## Homo sapiens SLC22A2, Solute carrier family 22 member 2

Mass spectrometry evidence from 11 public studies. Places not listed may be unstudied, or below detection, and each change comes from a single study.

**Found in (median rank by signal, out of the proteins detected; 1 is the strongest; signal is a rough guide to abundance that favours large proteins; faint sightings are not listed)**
  kidney tubulointerstitium; rank 1300 of 6800 (1 study)
  kidney tubules; rank 1200 of 5000 (1 study)
  tubulointerstitium; rank 780 of 1300 (1 study)
  kidney cortex; rank 1500 of 4600 (2 studies, 1300 to 1700)
  kidney; rank 2000 of 4200 (4 studies, 450 to 2100)
  anus; rank 1800 of 2600 (1 study)

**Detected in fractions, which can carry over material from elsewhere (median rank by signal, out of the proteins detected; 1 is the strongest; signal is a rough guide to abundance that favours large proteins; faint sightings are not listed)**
  MT-2 cells, extracellular vesicles (Homo sapiens with human T-lymphotropic virus 1); rank 160 of 570 (1 study)